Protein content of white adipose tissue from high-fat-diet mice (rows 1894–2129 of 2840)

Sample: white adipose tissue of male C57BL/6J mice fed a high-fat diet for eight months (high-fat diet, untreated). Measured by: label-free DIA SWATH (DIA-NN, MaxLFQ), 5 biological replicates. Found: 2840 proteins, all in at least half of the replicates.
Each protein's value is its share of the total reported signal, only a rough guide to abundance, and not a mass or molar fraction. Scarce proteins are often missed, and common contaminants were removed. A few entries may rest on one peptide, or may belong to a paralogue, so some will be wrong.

rank	gene	protein_name	share (ppm)	found_in
1894	Gpat3	Glycerol-3-phosphate acyltransferase 3	49	5/5
1895	Man2b2	Epididymis-specific alpha-mannosidase	49	5/5
1896	Igfbp7	Insulin-like growth factor-binding protein 7	49	5/5
1897	Chmp1a	Charged multivesicular body protein 1a	49	5/5
1898	Bap18		49	5/5
1899	Gstm5	Glutathione S-transferase Mu 5	49	5/5
1900	P3h1	Prolyl 3-hydroxylase 1	49	5/5
1901	Papln	Papilin	49	5/5
1902	Marcks	Myristoylated alanine-rich C-kinase substrate	49	5/5
1903	Prmt1	Protein arginine N-methyltransferase 1	49	5/5
1904	Clip1	CAP-Gly domain-containing linker protein 1	49	5/5
1905	Psmd2	26S proteasome non-ATPase regulatory subunit 2	49	5/5
1906	Hacl1	2-hydroxyacyl-CoA lyase 1	49	5/5
1907	Pycard	Apoptosis-associated speck-like protein containing a CARD	49	5/5
1908	Cma1	Chymase	49	5/5
1909	Dcaf8	DDB1- and CUL4-associated factor 8	48	5/5
1910	Rbm25	RNA-binding protein 25	48	5/5
1911	Rad23a	UV excision repair protein RAD23 homolog A	48	5/5
1912	Coq3	Ubiquinone biosynthesis O-methyltransferase, mitochondrial	48	5/5
1913	Il1rn	Interleukin-1 receptor antagonist protein	48	4/5
1914	C1sa		48	5/5
1915	Rab21	Ras-related protein Rab-21	48	5/5
1916	Pgghg	Protein-glucosylgalactosylhydroxylysine glucosidase	48	5/5
1917	Phldb1	Pleckstrin homology-like domain family B member 1	48	5/5
1918	Mlec	Malectin	48	5/5
1919	Rps27l	Small ribosomal subunit protein eS27-like	48	5/5
1920	Ufl1	E3 UFM1-protein ligase 1	48	5/5
1921	Paics	Bifunctional phosphoribosylaminoimidazole carboxylase/phosphoribosylaminoimidazole succinocarboxamide synthetase	48	5/5
1922	Rbm14	RNA-binding protein 14	48	5/5
1923	Snx9	Sorting nexin-9	48	5/5
1924	Metap2	Methionine aminopeptidase 2	48	5/5
1925	Ist1	IST1 homolog	47	5/5
1926	Acot2	Acyl-coenzyme A thioesterase 2, mitochondrial	47	5/5
1927	Smc1a	Structural maintenance of chromosomes protein 1A	47	5/5
1928	Kank3	KN motif and ankyrin repeat domain-containing protein 3	47	5/5
1929	Bloc1s1	Biogenesis of lysosome-related organelles complex 1 subunit 1	47	5/5
1930	Otc	Ornithine transcarbamylase, mitochondrial	47	5/5
1931	Nomo1	BOS complex subunit NOMO1	47	5/5
1932	Wnk1	Serine/threonine-protein kinase WNK1	47	5/5
1933	Clns1a	Methylosome subunit pICln	47	5/5
1934	Hmgb2	High mobility group protein B2	47	5/5
1935	Mocs1	Molybdenum cofactor biosynthesis protein 1	47	5/5
1936	Fkbp15	FK506-binding protein 15	47	5/5
1937	Nup62	Nuclear pore glycoprotein p62	47	5/5
1938	Mia2	Melanoma inhibitory activity protein 2	47	5/5
1939	Polr2i	DNA-directed RNA polymerase II subunit RPB9	47	5/5
1940	Hs1bp3	HCLS1-binding protein 3	47	5/5
1941	Ptk2b	Protein-tyrosine kinase 2-beta	47	4/5
1942	Ca4	Carbonic anhydrase 4	47	5/5
1943	Ctsf	Cathepsin F	47	4/5
1944	Ipo5	Importin-5	47	5/5
1945	Cryzl2	Quinone oxidoreductase-like protein 2	47	5/5
1946	Slk	STE20-like serine/threonine-protein kinase	46	5/5
1947	Chmp5	Charged multivesicular body protein 5	46	5/5
1948	Tgfb1i1	Transforming growth factor beta-1-induced transcript 1 protein	46	5/5
1949	Mrpl58	Large ribosomal subunit protein mL62	46	5/5
1950	Msrb2	Methionine-R-sulfoxide reductase B2, mitochondrial	46	5/5
1951	Sumf2	Inactive C-alpha-formylglycine-generating enzyme 2	46	5/5
1952	Gstt2	Glutathione S-transferase theta-2	46	5/5
1953	Znrd2	Protein ZNRD2	46	5/5
1954	Naa50	N-alpha-acetyltransferase 50	46	5/5
1955	Mtfr1l	Mitochondrial fission regulator 1-like	46	5/5
1956	Ssr4	Translocon-associated protein subunit delta	46	4/5
1957	Aarsd1	Alanyl-tRNA editing protein Aarsd1	46	5/5
1958	Arl8b	ADP-ribosylation factor-like protein 8B	46	5/5
1959	Tprkb	EKC/KEOPS complex subunit Tprkb	46	4/5
1960	Tsc22d1	TSC22 domain family protein 1	46	5/5
1961	Dok2	Docking protein 2	46	4/5
1962	Syn1	Synapsin-1	46	5/5
1963	Stxbp3	Syntaxin-binding protein 3	46	5/5
1964	Pmpca	Mitochondrial-processing peptidase subunit alpha	46	5/5
1965	Myof	Myoferlin	46	4/5
1966	Celf1	CUGBP Elav-like family member 1	46	5/5
1967	Cpsf6	Cleavage and polyadenylation specificity factor subunit 6	46	5/5
1968	Thtpa	Thiamine-triphosphatase	46	4/5
1969	Rps27a	Ubiquitin-ribosomal protein eS31 fusion protein	46	5/5
1970	Rab8b	Ras-related protein Rab-8B	46	5/5
1971	Gys1	Glycogen [starch] synthase, muscle	46	4/5
1972	Numb	Protein numb homolog	46	5/5
1973	Brk1	Protein BRICK1	46	5/5
1974	Tgfbi	Transforming growth factor-beta-induced protein ig-h3	46	5/5
1975	Dmgdh	Dimethylglycine dehydrogenase, mitochondrial	46	5/5
1976	Eif1ax	Eukaryotic translation initiation factor 1A, X-chromosomal	45	5/5
1977	Gimap4	GTPase IMAP family member 4	45	5/5
1978	Hdhd3	Haloacid dehalogenase-like hydrolase domain-containing protein 3	45	5/5
1979	Palm2		45	5/5
1980	Map1lc3a	Microtubule-associated protein 1 light chain 3 alpha	45	5/5
1981	Rab5a	Ras-related protein Rab-5A	45	5/5
1982	Sqstm1	Sequestosome-1	45	5/5
1983	Gmds	GDP-mannose 4,6 dehydratase	45	4/5
1984	Memo1	Protein MEMO1	45	5/5
1985	Scoc	Short coiled-coil protein	45	5/5
1986	Rpn2	Dolichyl-diphosphooligosaccharide--protein glycosyltransferase subunit 2	45	5/5
1987	Apbb1ip	Amyloid beta A4 precursor protein-binding family B member 1-interacting protein	45	4/5
1988	Fcn1	Ficolin-1	45	5/5
1989	Aamdc	Mth938 domain-containing protein	45	5/5
1990	Arfgap2	ADP-ribosylation factor GTPase-activating protein 2	45	5/5
1991	Ltf	Lactotransferrin	45	5/5
1992	Septin6	Septin-6	45	5/5
1993	Bdh1	D-beta-hydroxybutyrate dehydrogenase, mitochondrial	45	4/5
1994	Atp6v0a1	V-type proton ATPase 116 kDa subunit a 1	45	5/5
1995	Lyrm4	LYR motif-containing protein 4	45	5/5
1996	Atl3	Atlastin-3	45	5/5
1997	Tecr	Very-long-chain enoyl-CoA reductase	45	5/5
1998	Atp1a3	Sodium/potassium-transporting ATPase subunit alpha-3	45	5/5
1999	Krt18	Keratin, type I cytoskeletal 18	45	5/5
2000	Ubtf	Nucleolar transcription factor 1	45	5/5
2001	Hnrnpul1	Heterogeneous nuclear ribonucleoprotein U-like protein 1	45	5/5
2002	Coq9	Ubiquinone biosynthesis protein COQ9, mitochondrial	44	5/5
2003	Shank3	SH3 and multiple ankyrin repeat domains protein 3	44	5/5
2004	Fip1l1	Pre-mRNA 3'-end-processing factor FIP1	44	5/5
2005	Cbx1	Chromobox protein homolog 1	44	5/5
2006	Grcc10	Protein C10	44	5/5
2007	Glyat	Glycine N-acyltransferase	44	4/5
2008	Cobll1	Cordon-bleu protein-like 1	44	5/5
2009	Stam	Signal transducing adapter molecule 1	44	5/5
2010	Cdc42ep4	Cdc42 effector protein 4	44	5/5
2011	Hook3	Protein Hook homolog 3	44	5/5
2012	Smarce1	SWI/SNF-related matrix-associated actin-dependent regulator of chromatin subfamily E member 1	44	5/5
2013	Adgre5	Adhesion G protein-coupled receptor E5	44	5/5
2014	Tmem263	Transmembrane protein 263	44	5/5
2015	Sqor	Sulfide:quinone oxidoreductase, mitochondrial	44	5/5
2016	Mbl1	Mannose-binding protein A	44	5/5
2017	Sephs1	Selenide, water dikinase 1	44	5/5
2018	Qars1	Glutamine--tRNA ligase	44	5/5
2019	Map2k1	Dual specificity mitogen-activated protein kinase kinase 1	44	5/5
2020	Cth	Cystathionine gamma-lyase	44	5/5
2021	Csf1r	Macrophage colony-stimulating factor 1 receptor	44	5/5
2022	Gnaq	Guanine nucleotide-binding protein G(q) subunit alpha	44	5/5
2023	Ddb1	DNA damage-binding protein 1	44	4/5
2024	Ttc1	Tetratricopeptide repeat protein 1	44	5/5
2025	Ttc36	Tetratricopeptide repeat protein 36	44	4/5
2026	Lipa	Lysosomal acid lipase/cholesteryl ester hydrolase	44	5/5
2027	Ssrp1	FACT complex subunit SSRP1	44	4/5
2028	Sh3gl1	Endophilin-A2	43	5/5
2029	Psmf1	Proteasome inhibitor PI31 subunit	43	5/5
2030	Fkbp10	Peptidyl-prolyl cis-trans isomerase FKBP10	43	5/5
2031	Gfm1	Elongation factor G, mitochondrial	43	5/5
2032	Yap1	Transcriptional coactivator YAP1	43	5/5
2033	Pih1d1	PIH1 domain-containing protein 1	43	5/5
2034	Plbd1	Phospholipase B-like 1	43	5/5
2035	Ndufc2	NADH dehydrogenase [ubiquinone] 1 subunit C2	43	5/5
2036	C8b	Complement component C8 beta chain	43	5/5
2037	Iars2	Isoleucine--tRNA ligase, mitochondrial	43	5/5
2038	Sirt2	NAD-dependent protein deacetylase sirtuin-2	43	4/5
2039	Gfer	FAD-linked sulfhydryl oxidase ALR	43	4/5
2040	Mpc2	Mitochondrial pyruvate carrier 2	43	5/5
2041	Nhlrc3	NHL repeat-containing protein 3	43	5/5
2042	Lyz2	Lysozyme C-2	43	4/5
2043	Actr1b	Beta-centractin	43	5/5
2044	Ewsr1	RNA-binding protein EWS	43	5/5
2045	Ubl4a	Ubiquitin-like protein 4A	43	5/5
2046	Tuba3a	Tubulin alpha-3 chain	43	3/5
2047	Steap3	Metalloreductase STEAP3	43	5/5
2048	Smurf1	E3 ubiquitin-protein ligase SMURF1	43	5/5
2049	Creld1	Protein disulfide isomerase Creld1	43	5/5
2050	Ranbp3	Ran-binding protein 3	42	5/5
2051	Ddx46	Probable ATP-dependent RNA helicase DDX46	42	5/5
2052	S100a1	Protein S100-A1	42	5/5
2053	Rtn4	Reticulon-4	42	5/5
2054	Vti1b	Vesicle transport through interaction with t-SNAREs homolog 1B	42	5/5
2055	Cirbp	Cold-inducible RNA-binding protein	42	5/5
2056	Lyplal1	Lysophospholipase-like protein 1	42	5/5
2057	Siglec1	Sialoadhesin	42	5/5
2058	Golga3	Golgin subfamily A member 3	42	4/5
2059	Gk	Glycerol kinase	42	5/5
2060	Cbx5	Chromobox protein homolog 5	42	5/5
2061	Abhd11	sn-1-specific diacylglycerol lipase ABHD11	42	5/5
2062	Chmp2a	Charged multivesicular body protein 2a	42	5/5
2063	Dpp7	Dipeptidyl peptidase 2	42	5/5
2064	Vcan	Versican core protein	42	3/5
2065	Wdr13	WD repeat-containing protein 13	42	5/5
2066	Nudt16	U8 snoRNA-decapping enzyme	42	5/5
2067	Casp7	Caspase-7	41	5/5
2068	Ppp3ca	Protein phosphatase 3 catalytic subunit alpha	41	5/5
2069	Afg3l2	Mitochondrial inner membrane m-AAA protease component AFG3L2	41	5/5
2070	Spryd4	SPRY domain-containing protein 4	41	5/5
2071	Ap2a1	AP-2 complex subunit alpha-1	41	4/5
2072	Dnase2	Deoxyribonuclease-2-alpha	41	5/5
2073	H2-Ab1		41	5/5
2074	Gabarapl2	Gamma-aminobutyric acid receptor-associated protein-like 2	41	5/5
2075	Acta1	Actin, alpha skeletal muscle	41	5/5
2076	Rps15	Small ribosomal subunit protein uS19	41	5/5
2077	Tomm34	Mitochondrial import receptor subunit TOM34	41	5/5
2078	Qprt	Nicotinate-nucleotide pyrophosphorylase [carboxylating]	41	4/5
2079	Ppp5c	Serine/threonine-protein phosphatase 5	41	4/5
2080	C4bpa	C4b-binding protein	41	4/5
2081	Gfap	Glial fibrillary acidic protein	41	4/5
2082	Syk	Tyrosine-protein kinase SYK	41	5/5
2083	Bag1	BAG family molecular chaperone regulator 1	41	5/5
2084	Sar1a	Small COPII coat GTPase SAR1A	41	4/5
2085	Klhdc7a	Kelch domain-containing protein 7A	41	5/5
2086	Col6a6	Collagen alpha-6(VI) chain	40	5/5
2087	Pitpnb	Phosphatidylinositol transfer protein beta isoform	40	5/5
2088	Wdr5	WD repeat-containing protein 5	40	5/5
2089	Trarg1	Trafficking regulator of GLUT4 1	40	5/5
2090	Klc1	Kinesin light chain 1	40	5/5
2091	Snx27	Sorting nexin-27	40	5/5
2092	Commd6	COMM domain-containing protein 6	40	5/5
2093	Mug2	Murinoglobulin-2	40	3/5
2094	Ndufb5	NADH dehydrogenase [ubiquinone] 1 beta subcomplex subunit 5, mitochondrial	40	5/5
2095	Rhoc	Rho-related GTP-binding protein RhoC	40	4/5
2096	Ifi30	Gamma-interferon-inducible lysosomal thiol reductase	40	5/5
2097	Tmem120a	Transmembrane protein 120A	40	5/5
2098	Gmpr2	GMP reductase 2	40	5/5
2099	Apex1	DNA repair nuclease/redox regulator APEX1	40	5/5
2100	Adss2	Adenylosuccinate synthetase isozyme 2	40	5/5
2101	Aspa	Aspartoacylase	40	5/5
2102	Ap3b1	AP-3 complex subunit beta-1	40	5/5
2103	Dpm1	Dolichol-phosphate mannosyltransferase subunit 1	40	5/5
2104	Cd74	H-2 class II histocompatibility antigen gamma chain	40	5/5
2105	Hint3	Adenosine 5'-monophosphoramidase HINT3	40	5/5
2106	Gmpr	GMP reductase 1	40	5/5
2107	Pgm2	Phosphopentomutase	40	5/5
2108	Tial1	Nucleolysin TIAR	40	5/5
2109	Pals2	Protein PALS2	39	5/5
2110	Stam2	Signal transducing adapter molecule 2	39	5/5
2111	Nasp	Nuclear autoantigenic sperm protein	39	4/5
2112	Rnasel	2-5A-dependent ribonuclease	39	5/5
2113	Prorsd1	Prolyl-tRNA synthetase associated domain-containing protein 1	39	5/5
2114	Mri1	Methylthioribose-1-phosphate isomerase	39	5/5
2115	Selenom	Selenoprotein M	39	5/5
2116	Ces2c	Acylcarnitine hydrolase	39	5/5
2117	Pfdn5	Prefoldin subunit 5	39	5/5
2118	H1-5	Histone H1.5	39	4/5
2119	Rab8a	Ras-related protein Rab-8A	39	5/5
2120	Nfu1	NFU1 iron-sulfur cluster scaffold homolog, mitochondrial	39	5/5
2121	Wipi2	WD repeat domain phosphoinositide-interacting protein 2	39	5/5
2122	Plekhf2	Pleckstrin homology domain-containing family F member 2	39	5/5
2123	Ndufb2	NADH dehydrogenase [ubiquinone] 1 beta subcomplex subunit 2, mitochondrial	39	4/5
2124	Abi3	ABI gene family member 3	39	5/5
2125	Cnpy4	Protein canopy homolog 4	39	5/5
2126	Ube2v2	Ubiquitin-conjugating enzyme E2 variant 2	39	5/5
2127	Urod	Uroporphyrinogen decarboxylase	39	5/5
2128	Ifi205a	Interferon-activable protein 205-A	39	5/5
2129	Hip1	Huntingtin-interacting protein 1	39	5/5